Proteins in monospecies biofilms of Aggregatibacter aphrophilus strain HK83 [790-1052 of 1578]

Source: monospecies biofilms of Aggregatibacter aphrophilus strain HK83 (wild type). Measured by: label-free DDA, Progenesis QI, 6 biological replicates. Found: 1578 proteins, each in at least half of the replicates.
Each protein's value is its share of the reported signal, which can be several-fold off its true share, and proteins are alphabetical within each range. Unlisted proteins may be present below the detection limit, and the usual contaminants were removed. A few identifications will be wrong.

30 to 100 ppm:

| Gene | Protein |
| --- | --- |
| argH | Argininosuccinate lyase |
| aroB | 3-dehydroquinate synthase |
| aroC | Chorismate synthase |
| aroQ | 3-dehydroquinate dehydratase |
| arsC | Arsenate reductase |
| aspS | Aspartate--tRNA ligase |
| bamC | Outer membrane protein assembly factor BamC |
| bioC | Malonyl-[acyl-carrier protein] O-methyltransferase |
| coaBC | Coenzyme A biosynthesis bifunctional protein CoaBC |
| ddl | D-alanine--D-alanine ligase |
| deaD | ATP-dependent RNA helicase DeaD |
| djlA | Co-chaperone protein DjlA |
| DOL88_00105 | NTP_transf_3 domain-containing protein |
| DOL88_00190 | Type VI secretion system tip protein VgrG |
| DOL88_00215 | Sulfatase domain-containing protein |
| DOL88_00365 | Glutathione-disulfide reductase |
| DOL88_01260 | Replicative DNA helicase |
| DOL88_01505 | Delta-aminolevulinic acid dehydratase |
| DOL88_01635 | Thiol reductant ABC exporter subunit CydD |
| DOL88_01695 | Uncharacterized protein |
| DOL88_01805 | UPF0145 protein DOL88_01805 |
| DOL88_01980 | TonB-dependent receptor |
| DOL88_02000 | DNA recombination protein RmuC |
| DOL88_02070 | Cell shape protein MreC |
| DOL88_02100 | FAD-dependent oxidoreductase |
| DOL88_02140 | Pseudouridine synthase |
| DOL88_02490 | Cystathionine beta-lyase |
| DOL88_02665 | Dimethyl sulfoxide reductase subunit A |
| DOL88_02770 | Lipopolysaccharide heptosyltransferase family protein |
| DOL88_03110 | Uncharacterized protein |
| DOL88_03210 | Colanic acid biosynthesis glycosyltransferase WcaL |
| DOL88_03240 | Metalloprotease PmbA |
| DOL88_03245 | UPF0307 protein DOL88_03245 |
| DOL88_03320 | UPF0125 protein DOL88_03320 |
| DOL88_03395 | DNA-binding protein |
| DOL88_03405 | Type I restriction-modification system endonuclease |
| DOL88_03530 | Molybdopterin molybdenumtransferase |
| DOL88_03600 | Catabolite repressor/activator |
| DOL88_03720 | MCE family protein |
| DOL88_03740 | L,D-transpeptidase |
| DOL88_03750 | MBL fold metallo-hydrolase |
| DOL88_03825 | T-protein |
| DOL88_03835 | Putative NAD(P)H nitroreductase |
| DOL88_04050 | FAD-binding protein |
| DOL88_04180 | DUF2827 family protein |
| DOL88_04310 | Pyridoxal phosphate-dependent aminotransferase |
| DOL88_04490 | Uncharacterized protein |
| DOL88_04510 | Uncharacterized protein |
| DOL88_04720 | Flavodoxin family protein |
| DOL88_04790 | Copper chaperone PCu(A)C |
| DOL88_04875 | Polysaccharide biosynthesis protein GumC |
| DOL88_05020 | Porin |
| DOL88_05205 | Nif3-like dinuclear metal center hexameric protein |
| DOL88_05320 | TonB-dependent hemoglobin/transferrin/lactoferrin family receptor |
| DOL88_05530 | Protein-tyrosine-phosphatase |
| DOL88_05930 | Protein dehydratase |
| DOL88_05935 | Type II secretion system F family protein |
| DOL88_06260 | Uncharacterized protein |
| DOL88_06330 | Arabinose 5-phosphate isomerase |
| DOL88_06685 | Thioredoxin domain-containing protein |
| DOL88_06700 | Carbonic anhydrase |
| DOL88_06760 | Fructosamine kinase family protein |
| DOL88_06775 | Ferredoxin--NADP reductase |
| DOL88_06810 | (2E,6E)-farnesyl diphosphate synthase |
| DOL88_06895 | Formylglycinamide ribonucleotide amidotransferase |
| DOL88_07250 | YbaK/prolyl-tRNA synthetase associated domain-containing protein |
| DOL88_07325 | LPS export ABC transporter permease LptG |
| DOL88_07440 | DUF4189 domain-containing protein |
| DOL88_07660 |  |
| DOL88_07665 | ATP-binding cassette domain-containing protein |
| DOL88_07710 | Histidinol-phosphate aminotransferase family protein |
| DOL88_07755 | Iron-dicitrate ABC transporter ATP-binding subunit |
| DOL88_07870 | Riboflavin biosynthesis protein RibD |
| DOL88_08135 |  |
| DOL88_08210 | Formate hydrogenlyase maturation protein HycH |
| DOL88_08250 | Uncharacterized protein |
| DOL88_08265 | Methyltransferase |
| DOL88_08275 | NurA domain-containing protein |
| DOL88_08355 | Phosphatase PAP2 family protein |
| DOL88_08375 | 2-C-methyl-D-erythritol 4-phosphate cytidylyltransferase |
| DOL88_08380 | Choline-phosphate cytidylyltransferase |
| DOL88_08690 | NADH-dependent flavin oxidoreductase |
| DOL88_08725 | ABC transporter ATP-binding protein/permease |
| DOL88_09030 | HpaII family restriction endonuclease |
| DOL88_09055 | EmrA/EmrK family multidrug efflux transporter periplasmic adaptor subunit |
| DOL88_09210 | Type VI secretion protein |
| DOL88_09215 | Type VI secretion system protein TssA |
| DOL88_09240 | Periplasmic nitrate reductase, electron transfer subunit |
| DOL88_09345 | Dimethyl sulfoxide reductase subunit A |
| DOL88_09375 | Mechanosensitive channel MscK |
| DOL88_09420 | Uncharacterized protein |
| DOL88_09740 | Nucleoid-associated protein DOL88_09740 |
| DOL88_09750 | DUF3413 domain-containing protein |
| DOL88_09760 | Nucleoside triphosphate pyrophosphohydrolase |
| DOL88_10005 | 1-acyl-sn-glycerol-3-phosphate acyltransferase |
| DOL88_10055 | Recombination-associated protein RdgC |
| DOL88_10135 | Adhesin |
| DOL88_10275 | DUF8095 domain-containing protein |
| DOL88_10330 | Pseudouridine synthase |
| DOL88_10460 | DUF4123 domain-containing protein |
| DOL88_10570 | Uncharacterized protein |
| DOL88_10590 | WD40 repeat domain-containing protein |
| DOL88_10625 | UTRA domain-containing protein |
| DOL88_10830 | Uncharacterized protein |
| DOL88_11220 | Uncharacterized protein |
| DOL88_11415 | TonB-dependent receptor |
| dprA | DNA-protecting protein DprA |
| DPV99_00010 | 5'-nucleotidase, lipoprotein e(P4) family |
| DPV99_00520 | Acetolactate synthase |
| DPV99_02990 | Galactose/methyl galactoside import ATP-binding protein MglA |
| DPV99_04645 | DeoR/GlpR family transcriptional regulator |
| DPV99_04940 | 2-oxoglutarate reductase |
| DPV99_06310 | Amino acid ABC transporter ATP-binding protein |
| DPV99_06740 | UPF0250 protein DPV99_06740 |
| DPV99_07125 | Arginine ABC transporter ATP-binding protein ArtP |
| DPV99_07510 | Ribonuclease G |
| DPV99_07655 | TIGR00153 family protein |
| DPV99_09710 | DNA-binding transcriptional regulator OxyR |
| DPV99_09715 | HTH-type transcriptional repressor FabR |
| DPV99_11030 | Hydrogenase 4 subunit B |
| DPV99_11150 | MerR family transcriptional regulator |
| epmA | Elongation factor P--(R)-beta-lysine ligase |
| fdnI | Formate dehydrogenase-N subunit gamma |
| frdC | Fumarate reductase subunit C |
| ftsE | Cell division ATP-binding protein FtsE |
| ftsN | Cell division protein FtsN |
| ftsY | Signal recognition particle receptor FtsY |
| fucI | L-fucose isomerase |
| gcvA | Gcv operon activator |
| glpK | Glycerol kinase |
| greA | Transcription elongation factor GreA |
| greB | Transcription elongation factor GreB |
| hemH | Ferrochelatase |
| hisB | Histidine biosynthesis bifunctional protein HisB |
| hscB | Co-chaperone protein HscB homolog |
| hycG | Hydrogenase-3 component G |
| hypE | Hydrogenase expression/formation protein HypE |
| ilvA | L-threonine dehydratase |
| iolD | 3D-(3,5/4)-trihydroxycyclohexane-1,2-dione acylhydrolase (Decyclizing) |
| iolE | Inosose dehydratase |
| ispB | Octaprenyl-diphosphate synthase |
| kdsB | 3-deoxy-manno-octulosonate cytidylyltransferase |
| lepA | Elongation factor 4 |
| lexA | LexA repressor |
| lptA | Lipopolysaccharide export system protein LptA |
| lptB | Lipopolysaccharide export system ATP-binding protein LptB |
| lptC | Lipopolysaccharide export system protein LptC |
| lpxL | Lipid A biosynthesis lauroyltransferase |
| lrp_3 | Leucine-responsive regulatory protein |
| lysA | Diaminopimelate decarboxylase |
| malQ | Alpha-1,4 glucan phosphorylase |
| matP | Macrodomain Ter protein |
| miaB | tRNA-2-methylthio-N(6)-dimethylallyladenosine synthase |
| mltC | Membrane-bound lytic murein transglycosylase C |
| mog | Molybdopterin adenylyltransferase |
| mraZ | Transcriptional regulator MraZ |
| mukF | Chromosome partition protein MukF |
| murE | UDP-N-acetylmuramoyl-L-alanyl-D-glutamate--2,6-diaminopimelate ligase |
| murG | UDP-N-acetylglucosamine--N-acetylmuramyl-(pentapeptide) pyrophosphoryl-undecaprenol N-acetylglucosamine transferase |
| mutL | DNA mismatch repair protein MutL |
| nagB | Glucosamine-6-phosphate deaminase |
| nagZ | Beta-hexosaminidase |
| nanM | N-acetylneuraminate epimerase |
| NCTC5906_00823 | Type IV secretion system protein virB11 |
| NCTC5908_00353 | Uncharacterized metallophosphoesterase Cj0846 |
| NCTC5908_00693 | Uncharacterized protein conserved in bacteria |
| NCTC5908_00728 | Protein TonB |
| NCTC5908_01730 | Pyridoxal phosphate homeostasis protein |
| NCTC5908_01817 | Mannosyltransferase OCH1 and related enzymes |
| NCTC5908_02151 | H+/gluconate symporter and related permeases |
| NCTC5908_02381 | CRISPR-associated protein Cas5, subtype I-C/DVULG |
| ompF | Porin OmpF |
| orn | Oligoribonuclease |
| parE | DNA topoisomerase 4 subunit B |
| pepT | Peptidase T |
| pgaC | Poly-beta-1,6-N-acetyl-D-glucosamine synthase |
| polA | DNA polymerase I |
| ppx | Exopolyphosphatase |
| prfB | Peptide chain release factor 2 |
| prmB | 50S ribosomal protein L3 glutamine methyltransferase |
| proA | Gamma-glutamyl phosphate reductase |
| proB | Glutamate 5-kinase |
| proC | Pyrroline-5-carboxylate reductase |
| pth | Peptidyl-tRNA hydrolase |
| ptsN | Nitrogen regulatory protein |
| purE | N5-carboxyaminoimidazole ribonucleotide mutase |
| purM | Phosphoribosylformylglycinamidine cyclo-ligase |
| pyrR | Bifunctional protein PyrR |
| radA | DNA repair protein RadA |
| rbfA | Ribosome-binding factor A |
| relA | GTP pyrophosphokinase |
| rnr | Ribonuclease R |
| rpiA | Ribose-5-phosphate isomerase A |
| rplT | 50S ribosomal protein L20 |
| rsmA | Ribosomal RNA small subunit methyltransferase A |
| rsmG | Ribosomal RNA small subunit methyltransferase G |
| rsmH | Ribosomal RNA small subunit methyltransferase H |
| sdaC | Serine transporter |
| secY | Protein translocase subunit SecY |
| srmB | ATP-dependent RNA helicase SrmB |
| sstT_1 | Na(+)/serine-threonine symporter |
| suhB_2 | Inositol-1-monophosphatase |
| surA | Peptidyl-prolyl cis-trans isomerase surA |
| surE | 5'-nucleotidase SurE |
| tesB | Acyl-CoA thioesterase 2 |
| thyA | Thymidylate synthase |
| tolB | Tol-Pal system protein TolB |
| tolR | Tol-Pal system protein TolR |
| treC | Alpha,alpha-phosphotrehalase |
| trpA | Tryptophan synthase alpha chain |
| trpB | Tryptophan synthase beta chain |
| trpD | Anthranilate phosphoribosyltransferase |
| trpR | Trp operon repressor homolog |
| typA | 50S ribosomal subunit assembly factor BipA |
| ung | Uracil-DNA glycosylase |
| uup | ATP-binding protein Uup |
| uvrA | UvrABC system protein A |
| uvrD | DNA helicase |
| vasA | Type VI secretion system baseplate subunit TssF |
| wapA | Cell wall-associated polypeptide CWBP200 |
| xseB | Exodeoxyribonuclease 7 small subunit |
| ybaK | Cys-tRNA(Pro)/Cys-tRNA(Cys) deacylase |
| zapA | Cell division protein ZapA |

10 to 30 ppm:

| Symbol | Description |
| --- | --- |
| citD | Citrate lyase acyl carrier protein |
| DOL88_00090 | ABC transporter ATP-binding protein |
| DOL88_01705 | L-serine dehydratase |
| DOL88_02355 | Uncharacterized protein |
| DOL88_02835 | Lipoprotein |
| DOL88_03020 | ACP_syn_III_C domain-containing protein |
| DOL88_03925 | L-lactate permease |
| DOL88_04070 | N-acetylglucosamine-6-phosphate deacetylase |
| DOL88_04420 | Iron-binding protein IscA |
| DOL88_05485 | ABC transporter ATP-binding protein |
| DOL88_05880 | PhoH family protein |
| DOL88_06030 | Methylated-DNA--protein-cysteine methyltransferase |
| DOL88_06150 | Putative gluconeogenesis factor |
| DOL88_07650 | Gfo/Idh/MocA family oxidoreductase |
| DOL88_08535 | ABC transporter ATP-binding protein |
| DOL88_08755 | Uncharacterized protein |
| DOL88_08960 | VWFA domain-containing protein |
| DOL88_09515 | 3-deoxy-D-manno-octulosonic acid transferase |
| DOL88_10475 | WD40 repeat domain-containing protein |
| DOL88_10670 | Murein hydrolase activator EnvC |
| DOL88_11310 | Cell envelope integrity protein TolA |
| DPV99_02815 | Uncharacterized protein |
| DPV99_11580 | ABC transporter permease |
| fnr | Fumarate and nitrate reduction regulatory protein |
| folA | Dihydrofolate reductase |
| glpX | Fructose-1,6-bisphosphatase |
| hisF | Imidazole glycerol phosphate synthase subunit HisF |
| hslO | 33 kDa chaperonin |
| menF | Isochorismate synthase MenF |
| mltG | Endolytic murein transglycosylase |
| NCTC5908_00100 | Glycosyltransferase family 25 (LPS biosynthesis protein) |
| plsX | Phosphate acyltransferase |
| purF | Amidophosphoribosyltransferase |
| puuB | Gamma-glutamylputrescine oxidoreductase |
| rlmJ | Ribosomal RNA large subunit methyltransferase J |
| ruvB | Holliday junction ATP-dependent DNA helicase RuvB |
| tmk | Thymidylate kinase |
| truD | tRNA pseudouridine synthase D |
| ygbN | Inner membrane permease ygbN |
| yhgF | 30S ribosomal protein S1 |